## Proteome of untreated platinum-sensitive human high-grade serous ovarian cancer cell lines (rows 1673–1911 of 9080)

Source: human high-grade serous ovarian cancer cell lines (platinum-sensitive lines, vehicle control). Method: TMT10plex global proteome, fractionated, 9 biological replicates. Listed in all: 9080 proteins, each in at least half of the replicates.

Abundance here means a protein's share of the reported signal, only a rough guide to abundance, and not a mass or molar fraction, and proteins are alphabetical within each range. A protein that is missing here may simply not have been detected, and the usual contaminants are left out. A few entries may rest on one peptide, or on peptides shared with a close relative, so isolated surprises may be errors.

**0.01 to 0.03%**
• AATF [Q9NY61]
• ABCD3 [P28288]
• ACSL1 [P33121]
• ACY1 [Q03154]
• AGRN [O00468]
• AIP [O00170]
• AK3 [Q9UIJ7]
• AKAP8 [O43823]
• AMPD2 [Q01433]
• ANKRD28 [O15084]
• APMAP [Q9HDC9]
• ARF4 [P18085]
• ARFGAP1 [Q8N6T3]
• ARHGEF12 [Q9NZN5]
• ARHGEF7 [Q14155]
• ARID2 [Q68CP9]
• ARMC6 [Q6NXE6]
• ARPC4 [P59998]
• ASH2L [Q9UBL3]
• ATM [Q13315]
• ATOX1 [O00244]
• ATP5PB [P24539]
• ATP6V1E1 [P36543]
• BICD2 [Q8TD16]
• CARM1 [Q86X55]
• CDC40 [O60508]
• CDC42BPA [Q5VT25]
• CEP170B [Q9Y4F5]
• CHCHD3 [Q9NX63]
• CHD1L [Q86WJ1]
• CHMP7 [Q8WUX9]
• CIAPIN1 [Q6FI81]
• CNOT10 [Q9H9A5]
• CORO7 [P57737]
• CPOX [P36551]
• CREBBP [Q92793]
• CRK [P46108]
• CRKL [P46109]
• CRMP1 [Q14194]
• CSTF3 [Q12996]
• CTBP2 [P56545]
• CYP51A1 [Q16850]
• DAP [P51397]
• DBI [P07108]
• DCAF1 [Q9Y4B6]
• DDX41 [Q9UJV9]
• DHX38 [Q92620]
• DNPEP [Q9ULA0]
• DRG1 [Q9Y295]
• DRG2 [P55039]
• DUT [P33316]
• EDC3 [Q96F86]
• EFHD2 [Q96C19]
• EIF2AK4 [Q9P2K8]
• EIF2B1 [Q14232]
• EIF2B5 [Q13144]
• EIF3J [O75822]
• ENSA [O43768]
• EPHX1 [P07099]
• ERAP1 [Q9NZ08]
• ESD [P10768]
• EXOC7 [Q9UPT5]
• EXOC8 [Q8IYI6]
• FABP5 [Q01469]
• FAF1 [Q9UNN5]
• FARP1 [Q9Y4F1]
• FASTKD5 [Q7L8L6]
• FDPS [P14324]
• FDXR [P22570]
• FHOD1 [Q9Y613]
• FKBP9 [O95302]
• FNDC3A [Q9Y2H6]
• FUBP3 [Q96I24]
• FYCO1 [Q9BQS8]
• G3BP2 [Q9UN86]
• GBE1 [Q04446]
• GIPC1 [O14908]
• GLMN [Q92990]
• GNAI3 [P08754]
• GPATCH8 [Q9UKJ3]
• GPS1 [Q13098]
• GRHPR [Q9UBQ7]
• H0YHG0 – DnaJ homolog subfamily C member 14
• H2AC18 [Q6FI13]
• HECTD3 [Q5T447]
• HELZ2 [Q9BYK8]
• HEXB [P07686]
• HINT1 [P49773]
• HIP1R [O75146]
• HMMR [O75330]
• HMOX2 [P30519]
• HSPA14 [Q0VDF9]
• IK [Q13123]
• INF2 [Q27J81]
• INPP4B [O15327]
• INTS13 [Q9NVM9]
• IPO8 [O15397]
• ITGA2 [P17301]
• ITSN1 [Q15811]
• IVNS1ABP [Q9Y6Y0]
• KIF20A [O95235]
• KIF21A [Q7Z4S6]
• KIF2A [O00139]
• KIF5A [Q12840]
• KMT2A [Q03164]
• KMT2D [O14686]
• LARP4B [Q92615]
• LGALS3 [P17931]
• LMAN2 [Q12907]
• LPCAT1 [Q8NF37]
• LSS [P48449]
• LUC7L3 [O95232]
• MACROH2A2 [Q9P0M6]
• MAP3K20 [Q9NYL2]
• MAP7D3 [Q8IWC1]
• MARK2 [Q7KZI7]
• MCM3AP [O60318]
• MECP2 [P51608]
• MED1 [Q15648]
• MEMO1 [Q9Y316]
• MFN1 [Q8IWA4]
• MGA [Q8IWI9]
• MIPEP [Q99797]
• MLEC [Q14165]
• MOCS3 [O95396]
• MORC2 [Q9Y6X9]
• MRPL1 [Q9BYD6]
• MRPL39 [Q9NYK5]
• MTPAP [Q9NVV4]
• MYLK [Q15746]
• NACA [Q13765]
• NAP1L4 [Q99733]
• NCEH1 [Q6PIU2]
• NDUFAF7 [Q7L592]
• NDUFV3 [P56181]
• NEDD4L [Q96PU5]
• NEK9 [Q8TD19]
• NES [P48681]
• NIFK [Q9BYG3]
• NMT1 [P30419]
• NOC4L [Q9BVI4]
• NT5DC1 [Q5TFE4]
• NUP50 [Q9UKX7]
• NUTF2 [P61970]
• NVL [O15381]
• OCRL [Q01968]
• OS9 [Q13438]
• OTUD4 [Q01804]
• P3H1 [Q32P28]
• PAFAH1B1 [P43034]
• PAIP1 [Q9H074]
• PAK1IP1 [Q9NWT1]
• PALS1 [Q8N3R9]
• PARN [O95453]
• PAWR [Q96IZ0]
• PCBP3 [P57721]
• PDHB [P11177]
• PEG10 [Q86TG7]
• PEPD [P12955]
• PGLS [O95336]
• PHF6 [Q8IWS0]
• PIK3C3 [Q8NEB9]
• PITPNA [Q00169]
• PML [P29590]
• PNKP [Q96T60]
• POLE [Q07864]
• POLR1G [O15446]
• PPP1R10 [Q96QC0]
• PPP1R13L [Q8WUF5]
• PPP4R1 [Q8TF05]
• PPP4R3A [Q6IN85]
• PREPL [Q4J6C6]
• PRIM2 [P49643]
• PRKAR1A [P10644]
• PRPSAP1 [Q14558]
• PTGES2 [Q9H7Z7]
• PTPN1 [P18031]
• RACGAP1 [Q9H0H5]
• RALB [P11234]
• RBBP6 [Q7Z6E9]
• RBM15 [Q96T37]
• RBM26 [Q5T8P6]
• RCN2 [Q14257]
• RFC2 [P35250]
• RHPN2 [Q8IUC4]
• RIPK1 [Q13546]
• RPL28 [P46779]
• RPS26 [P62854]
• RRP1 [P56182]
• RTCA [O00442]
• SAR1B [Q9Y6B6]
• SCYL2 [Q6P3W7]
• SDAD1 [Q9NVU7]
• SEC22B [O75396]
• SETDB1 [Q15047]
• SF3A2 [Q15428]
• SH3BP4 [Q9P0V3]
• SKIC2 [Q15477]
• SLC16A1 [P53985]
• SMARCAD1 [Q9H4L7]
• SMPD4 [Q9NXE4]
• SNRNP40 [Q96DI7]
• SNRPD2 [P62316]
• SNW1 [Q13573]
• SNX12 [Q9UMY4]
• SNX2 [O60749]
• SRCAP [Q6ZRS2]
• SRSF4 [Q08170]
• SSBP1 [Q04837]
• STK3 [Q13188]
• STMN1 [P16949]
• STRIP1 [Q5VSL9]
• STRN [O43815]
• STT3B [Q8TCJ2]
• SUB1 [P53999]
• SUPV3L1 [Q8IYB8]
• TM9SF2 [Q99805]
• TMF1 [P82094]
• TNFAIP2 [Q03169]
• TOMM34 [Q15785]
• TP53BP2 [Q13625]
• TUBA1C [Q9BQE3]
• UHRF1 [Q96T88]
• USP13 [Q92995]
• UTP4 [Q969X6]
• VPS13A [Q96RL7]
• VPS51 [Q9UID3]
• VRK1 [Q99986]
• WIZ [O95785]
• XPO4 [Q9C0E2]
• YKT6 [O15498]
• YME1L1 [Q96TA2]
• YTHDF3 [Q7Z739]
• ZC3H11A [O75152]
• ZCCHC8 [Q6NZY4]
• ZFYVE16 [Q7Z3T8]
• ZMYM2 [Q9UBW7]
• ZMYM3 [Q14202]
• ZPR1 [O75312]